Title: Taurine ABC transporter periplasmic binding subunit (tauA) in Pseudomonas putida

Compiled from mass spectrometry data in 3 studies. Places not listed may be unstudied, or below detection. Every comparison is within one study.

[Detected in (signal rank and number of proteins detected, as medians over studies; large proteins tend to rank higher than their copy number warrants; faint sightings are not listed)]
cultured cells: #1300 of 1900 (2 studies)

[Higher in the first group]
24 h vs 8 h in tubes, in Pseudomonas putida KT2440 engineered strain 2595: 1.5x (n=3)

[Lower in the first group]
isoprenol vs no isoprenol, in Pseudomonas putida KT2440 strain HGL0638 cultured in M9 glucose medium: 6.7x (n=3)
24 h vs 8 h in deepwell plates, in Pseudomonas putida KT2440 engineered strain 2595: 2.5x (n=3)
48 h vs 8 h in deepwell plates, in Pseudomonas putida KT2440 engineered strain 2595: 2.8x (n=3)